Title: Orotate phosphoribosyltransferase (pyrE) in Pseudomonas putida

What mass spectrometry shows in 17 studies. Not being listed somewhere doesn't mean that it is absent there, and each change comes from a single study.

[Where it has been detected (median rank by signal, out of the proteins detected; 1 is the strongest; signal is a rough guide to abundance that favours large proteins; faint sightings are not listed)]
cultured cells: rank 630 of 2000 (16 studies, middle half 530 to 720)

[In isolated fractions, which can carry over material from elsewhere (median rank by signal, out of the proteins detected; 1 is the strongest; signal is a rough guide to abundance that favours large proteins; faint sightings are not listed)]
cultured cells, membranes: rank 640 of 2400 (1 study)

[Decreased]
acetate vs glucose as carbon source, in Pseudomonas putida KT2440 wild-type strain cultures: 3.3x (n=3)
48 h vs 8 h in deepwell plates, in Pseudomonas putida KT2440 engineered strain 2595: 2.1x (n=3)
50 uM PQQ vs DMSO, start-phase culture, in Pseudomonas putida KT2440 cells: 3.1x (n=4)